CCDC59, Uncharacterized protein in Gallus gallus

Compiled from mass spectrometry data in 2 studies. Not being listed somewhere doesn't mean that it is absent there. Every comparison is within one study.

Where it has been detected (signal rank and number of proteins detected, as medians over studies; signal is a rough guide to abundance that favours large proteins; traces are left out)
  chondrogenic micromass culture | #3400 of 5900 (1 study)

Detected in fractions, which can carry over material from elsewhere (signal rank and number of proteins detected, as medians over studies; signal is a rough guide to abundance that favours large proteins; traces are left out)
  DT40 cells, chromatin | #1100 of 5700 (1 study)

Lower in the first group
  day 15 vs day 1 of chondrogenic culture, in chondrogenic micromass cultures from chicken embryonic limb bud chondroprogenitor cells: 1.6-fold (n=3)
  day 6 vs day 1 of chondrogenic culture, in chondrogenic micromass cultures from chicken embryonic limb bud chondroprogenitor cells: 2.5-fold (n=3)